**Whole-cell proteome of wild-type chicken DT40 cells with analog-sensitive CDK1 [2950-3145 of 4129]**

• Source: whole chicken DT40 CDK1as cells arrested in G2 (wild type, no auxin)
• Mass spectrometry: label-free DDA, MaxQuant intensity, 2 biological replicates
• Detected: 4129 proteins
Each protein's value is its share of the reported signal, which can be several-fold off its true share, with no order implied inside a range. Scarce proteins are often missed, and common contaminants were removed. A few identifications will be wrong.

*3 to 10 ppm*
A0A8V0X009 (FACT complex subunit Spt16 N-terminal lobe domain-containing protein); A0A8V0X675 (Uncharacterized protein); A0A8V0X8L8 (Complement C3); A0A8V0XBB3 (CMP/dCMP-type deaminase domain-containing protein); ABCD3 (ATP binding cassette subfamily D member 3) [Q5F4B9]; ACBD6 (Acyl-CoA-binding domain-containing protein 6) [E1C483]; ACP2 (Lysosomal acid phosphatase) [A0A8V0ZX41]; AGL (Glycogen debranching enzyme) [A0A8V0ZQ64]; ANKRD13A (Ankyrin repeat domain 13A) [A0A8V0ZT30]; AP2S1 (AP complex subunit sigma) [A0A8V0YAC5].
APBA3 (Amyloid beta precursor protein binding family A member 3) [A0A8V1AJA8]; APEH (Acylamino-acid-releasing enzyme) [A0A8V1A3L3]; ARHGAP19 (Rho GTPase-activating protein 19) [Q5F3G0]; ARID4B (AT-rich interaction domain 4B) [A0A8V0Y400]; ARIH2 (RBR-type E3 ubiquitin transferase) [A0A1D5PCU3]; ARNT (Aryl hydrocarbon receptor nuclear translocator) [A0A8V1AFH5]; ATG101 (Autophagy-related protein 101) [A0A8V1A363]; ATXN3 (Ataxin-3) [Q9W689]; BAG2 (BAG cochaperone 2) [R4GL30]; BAZ2A (Bromodomain adjacent to zinc finger domain 2A) [A0A8V1A3T5].
BCKDHB (3-methyl-2-oxobutanoate dehydrogenase (2-methylpropanoyl-transferring)) [A0A1D5P765]; BNIP2 (BCL2 interacting protein 2) [F1NEC1]; C1orf131 (Chromosome 1 open reading frame 131) [A0A8V0XYU2]; CBL (E3 ubiquitin-protein ligase CBL) [A0A8V0ZY53]; CCDC12 (Coiled-coil domain containing 12) [A0A8V1A614]; CD151 (Tetraspanin) [A0A8V0ZKN6]; CDC123 (Cell division cycle protein 123 homolog) [A0A8V0XWM9]; CDS2 (Phosphatidate cytidylyltransferase) [A0A8V0Z763]; CEP20 (Centrosomal protein 20) [Q5ZJ24]; CGGBP1 (CGG triplet repeat binding protein 1) [A0A1D5NUG1].
CHMP5 (Charged multivesicular body protein 5) [E1BSI4]; CHP1 (Calcineurin B homologous protein 1) [Q5ZM44]; CLK4 (dual-specificity kinase) [E1C4D8]; CLTA (Clathrin light chain) [A0A3Q2U5N2]; CNIH1 (Cornichon family AMPA receptor auxiliary protein 1) [A0A1L1RJI1]; COG5 (Conserved oligomeric Golgi complex subunit 5) [A0A8V0Y2F8]; CSNK1G1 (Casein kinase I isoform gamma-1) [Q5ZJS0]; DBT (Dihydrolipoamide acetyltransferase component of pyruvate dehydrogenase complex) [A0A8V1A234]; DCAF1 (DDB1 and CUL4 associated factor 1) [A0A8V1A7P9]; DCAF7 (DDB1 and CUL4 associated factor 7) [A0A8V0ZDG8].
DGUOK (Deoxyguanosine kinase) [A0A8V0ZF03]; DHX33 (RNA helicase) [A0A8V1AL41]; DIDO1 (Death inducer-obliterator 1) [A0A8V0ZVZ7]; DIS3L (DIS3-like exonuclease 1) [A0A8V0Z3V0]; DNAAF10 (Dynein axonemal assembly factor 10) [A0A8V0Z3E6]; DNAJC19 (Mitochondrial import inner membrane translocase subunit TIM14) [A0A8V0YQC2]; DST (Dystonin) [A0A8V0XCG5]; DUS1L (tRNA-dihydrouridine(16/17) synthase) [A0A8V1AID9]; DYM (Dymeclin) [Q5ZLW3]; EEF2K (Eukaryotic elongation factor 2 kinase) [A0A8V0Z243].
EIF4EBP3 (Ankyrin repeat and KH domain containing 1) [A0A8V0XYX9]; EIF4ENIF1 (Eukaryotic translation initiation factor 4E nuclear import factor 1) [A0A8V0ZTU2]; ELP4 (Elongator complex protein 4) [A0A8V0ZH72]; EMC6 (ER membrane protein complex subunit 6) [A0A8V1AF33]; ERI1 (Exoribonuclease 1) [A0A8V0XCA0]; ERO1B (Endoplasmic reticulum oxidoreductase 1 beta) [A0A8V0Y127]; EWSR1 (EWS RNA binding protein 1) [A0A8V0X7E7]; FAAHL (Amidase domain-containing protein) [A0A8V1A316]; FAM114A2 (Family with sequence similarity 114 member A2) [A0A8V0YB38]; FAM134A (Reticulophagy regulator 2) [A0A8V0ZJY0].
FAM207A (Family with sequence similarity 207 member A) [A0A8V0YQL3]; FAM234A (Family with sequence similarity 234 member A) [A0A8V0YYK8]; FANCG (Fanconi anemia complementation group G) [A0A8V0YB64]; FHIT (Bis(5-adenosyl)-triphosphatase) [A0A8V0Z9S7]; GALK1 (Galactokinase 1) [A0A8V1AMB6]; GATD3A (Glutamine amidotransferase like class 1 domain containing 3A) [A0A8V0YK93]; GFPT2 (glutamine--fructose-6-phosphate transaminase (isomerizing)) [A0A8V0YRG4]; GGA2 (Golgi associated, gamma adaptin ear containing, ARF binding protein 2) [A0A8V0Z1L8]; GLB1 (Beta-galactosidase) [A0A8V0Z0Z6]; GLRX5 (Glutaredoxin 5) [Q5ZK23].
GNPNAT1 (Glucosamine 6-phosphate N-acetyltransferase) [A0A8V0ZBU4]; GOLGA7 (Golgin subfamily A member 7) [Q5ZLC9]; GPC4 (Glypican 4) [A0A8V0Z7Y7]; GPR107 (G protein-coupled receptor 107) [A0A8V1AJ53]; GPX4 (Glutathione peroxidase) [A0A8V1AGW9]; GRPEL2 (GrpE like 2, mitochondrial) [A0A8V0YJD8]; HACL1 (2-hydroxyacyl-CoA lyase 1) [A0A8V0XEK2]; HAUS6 (HAUS augmin like complex subunit 6) [A0A8V0YWI3]; HAUS8 (HAUS augmin like complex subunit 8) [A0A8V1A8A4]; HCCS (Holocytochrome c-type synthase) [Q5F339].
HERC2 (HECT-type E3 ubiquitin transferase) [A0A8V0XEM6]; HIP1 (Huntingtin interacting protein 1) [A0A8V1AKR3]; HMG20A (High mobility group protein 20A) [Q5ZKF4]; HNRNPLL (Heteroous nuclear ribonucleoprotein L like) [F1P0T4]; ILK (Scaffold protein ILK) [Q9DF58]; INTS11 (Integrator complex subunit 11) [Q5ZIH0]; INTS13 (Integrator complex subunit 13) [F1P1V8]; L3HYPDH (trans-L-3-hydroxyproline dehydratase) [A0A8V0Z6G7]; LAMP1 (Lysosome-associated membrane glycoprotein 1) [P05300]; LAMP2 (Lysosome-associated membrane glycoprotein 2) [Q90617].
LARS2 (leucine--tRNA ligase) [A0A8V0YV38]; LBP (CDK5 regulatory subunit associated protein 1) [A0A8V0YXT4]; LIPT2 (Putative lipoyltransferase 2, mitochondrial) [A0A8V0X3P1]; LLPH (Protein LLP homolog) [Q5ZHK9]; LOC100857197 (Uncharacterized protein) [A0A8V0YS78]; LOC100859468 (SLAIN motif-containing protein-like) [A0A8V0YHX2]; LOC101751687 (SHANK associated RH domain interactor) [A0A8V0XY36]; LOC107049913 (Valine--tRNA ligase, mitochondrial) [A0A8V0X2N8]; LOC107050103 (RING-type E3 ubiquitin transferase) [A0A8V0XAL1]; LOC107050614 (Prefoldin subunit 6) [A0A8V0X6F4].
LOC422151 (Fibronectin type-III domain-containing protein) [A0A8V0Z3M5]; LOC431092 (EEF1A lysine methyltransferase 4) [A0A8V0YJG7]; LONP2 (Lon protease homolog 2, peroxisomal) [A0A8V0ZRI7]; MAU2 (MAU2 chromatid cohesion factor homolog) [A0A8V1AEC9]; MED16 (Mediator of RNA polymerase II transcription subunit 16) [A0A8V1A4D8]; MED20 (Mediator of RNA polymerase II transcription subunit 20) [Q5ZKY9]; MEF2D (Myocyte enhancer factor 2D) [A0A1D5NYL4]; MGME1 (Mitochondrial genome maintenance exonuclease 1) [A0A1L1RXX7]; MICAL1 (F-actin monooxygenase) [Q5F3F3]; MITD1 (Microtubule interacting and trafficking domain containing 1) [A0A8V0YTC1].
MORF4L2 (Mortality factor 4 like 2) [A0A8V0ZJ53]; MPEG1 (Macrophage-expressed gene 1 protein) [A0A8V1A5A2]; MPST (Sulfurtransferase) [A0A8V0YPU2]; MRPL32 (Large ribosomal subunit protein bL32m) [A0A8V0XUL2]; MRPS12 (Mitochondrial ribosomal protein S12) [A0A8V0XW97]; MRPS15 (Small ribosomal subunit protein uS15m) [A0A8V0YI69]; MT-ND2 (NADH-ubiquinone oxidoreductase chain 2) [P18937]; MTIF2 (Mitochondrial translational initiation factor 2) [A0A8V0YXW5]; MTM1 (Myotubularin) [A0A8V0YDK9]; NAA35 (N-alpha-acetyltransferase 35, NatC auxiliary subunit) [Q5ZHV2].
NCOA7 (Nuclear receptor coactivator 7) [Q5ZMS4]; NDUFAF4 (NADH dehydrogenase [ubiquinone] 1 alpha subcomplex assembly factor 4) [E1C7K8]; NHLRC2 (NHL repeat-containing protein 2) [Q5ZI67]; NIPSNAP3A (NIPSNAP domain-containing protein) [A0A8V0YMM3]; PAIP1 (Poly(A) binding protein interacting protein 1) [A0A8V0YQX8]; PAIP2 (Polyadenylate-binding protein-interacting protein 2) [Q5ZJS6]; PARG (poly(ADP-ribose) glycohydrolase) [A0A8V0YA90]; PCIF1 (Phosphorylated CTD interacting factor 1) [A0A8V0YWB0]; PCNT (Pericentrin) [A0A8V0YQC6]; PCYT2 (ethanolamine-phosphate cytidylyltransferase) [A0A8V1AJ86].
PFDN4 (Prefoldin subunit 4) [F1NP43]; PGGT1B (Geranylgeranyl transferase type-1 subunit beta) [F1NE58]; PHC2 (Polyhomeotic homolog 2) [A0A8V0YVZ7]; PHKA1 (Phosphorylase b kinase regulatory subunit) [A0A8V0YVG5]; PNPO (pyridoxal 5-phosphate synthase) [A0A8V0ZXP1]; POLR3H (DNA-directed RNA polymerase subunit) [A0A1L1RZW5]; PPP1R19L (Protein phosphatase 1 regulatory subunit 9 like) [A0A8V0ZMJ8]; PPP4R1L (Putative WW-binding domain-containing protein) [E1BTJ9]; PRMT9 (Protein arginine methyltransferase 9) [A0A8V0XR61]; RAB5A (RAB5A, member RAS onco family) [Q5ZIP7].
RAD51C (DNA repair protein RAD51 homolog 3) [A0A8V1AFE5]; RFX2 (DNA-binding protein RFX2) [A0A8V1ADK6]; RINT1 (RAD50 interactor 1) [A0A8V0Y5Z6]; RMDN3 (Regulator of microtubule dynamics protein 3) [A0A8V0ZZC4]; RNF214 (Ring finger protein 214) [A0A8V0ZTZ3]; RTF2 (Replication termination factor 2) [Q5ZJN1]; SAFB2 (SAFB1 factor) [A0A8V1AD39]; SAP30BP (SAP30 binding protein) [A0A8V1AFG1]; SCRN3 (Secernin 3) [A0A8V0ZRJ5]; SCYL2 (SCY1 like pseudokinase 2) [A0A8V0YDP7].
SEC24B (SEC24 homolog B, COPII coat complex component) [A0A8V0XMY7]; SEPSECS (O-phosphoseryl-tRNA(Sec) selenium transferase) [A0A8V0Y855]; SFXN4 (Sideroflexin 4) [A0A8V0X4R5]; SIGMAR1 (Sigma non-opioid intracellular receptor 1) [Q5ZL84]; Ska1 (A0A8V0YGN5_CHICK Spindle and kinetochore-associated protein 1) [A0A8V0YGN5]; SLC13A3 (Solute carrier family 13 member 3) [A0A8V0ZK22]; SLC33A1 (Solute carrier family 33 member 1) [A0A8V0X6L4]; SLC7A6 (Y+L amino acid transporter 2) [A0A8V0ZSS8]; SMC6 (Structural maintenance of chromosomes 6) [E1BWW3]; SP1 (Sp1 transcription factor) [A0A8V0ZX83].
SPG20 (Spartin) [A0A8V0XY54]; STAM2 (Signal transducing adapter molecule 2) [O93436]; SUN1 (Sad1 and UNC84 domain containing 1) [A0A8V0ZH50]; SYNGR1 (Synaptogyrin) [A0A8V0YMZ5]; TBC1D5 (TBC1 domain family member 5) [A0A8V0X5W4]; TBL2 (Transducin beta like 2) [A0A8V1AMI7]; TCF12 (Transcription factor 12) [P30985]; TIGAR (Fructose-2,6-bisphosphatase TIGAR) [A0A8V1A0T4]; TIMMDC1 (Complex I assembly factor TIMMDC1, mitochondrial) [E1BSW8]; TMEM167A (Protein kish-A) [Q5ZII6].
TP53BP1 (Tumor protein p53 binding protein 1) [A0A8V0X611]; TRAF3IP3 (TRAF3 interacting protein 3) [A0A8V1AFD1]; TRAPPC6A (Trafficking protein particle complex 6A) [A0A8V0XSI5]; TTYH1 (Protein tweety homolog) [A0A8V1AKH2]; TXLNA (Taxilin alpha) [A0A3Q3B2W9]; TYW1 (tRNA 4-demethylwyosine synthase (AdoMet-dependent)) [A0A8V1AKM0]; UBLCP1 (Ubiquitin-like domain-containing CTD phosphatase 1) [Q5ZJJ8]; UBR7 (Ubiquitin protein ligase E3 component n-recognin 7 (putative)) [Q5ZMN4]; UHRF2 (E3 ubiquitin-protein ligase UHRF) [A0A8V0YPN2]; USP3 (Ubiquitin carboxyl-terminal hydrolase) [A0A8V1A1U7].
VASP (Vasodilator stimulated phosphoprotein) [A0A8V0Y1D6]; VAV2 (Vav guanine nucleotide exchange factor 2) [A0A8V1AAH7]; VAV3 (Vav 3 guanine nucleotide exchange factor) [A0A8V0Y6W5]; VMP1 (Vacuole membrane protein 1) [A0A8V1AH58]; VRK3 (Protein kinase domain-containing protein) [A0A8V0Z9B7]; WAC (WW domain containing adaptor with coiled-coil) [A0A8V0XFA4]; WASHC4 (WASH complex subunit 4) [A0A8V0YBS7]; WDR11 (WD repeat domain 11) [A0A8V0X592]; WDR81 (WD repeat domain 81) [A0A8V1ANI3]; WDR91 (WD repeat-containing protein 91) [Q5ZLL7].
WHSC1 (Nuclear receptor binding SET domain protein 2) [A0A8V0Z049]; YQAJDC (YqaJ viral recombinase domain-containing protein) [A0A8V0Z8F5]; ZMYND8 (Zinc finger MYND-type containing 8) [A0A8V1A2C7]; ZNF277 (Zinc finger protein 277) [A0A8V0XAA2]; ZNF687 (Zinc finger protein 687) [A0A8V1ALB3]; ZYG11A (Zyg-11 family member B, cell cycle regulator) [A0A8V1A8S4].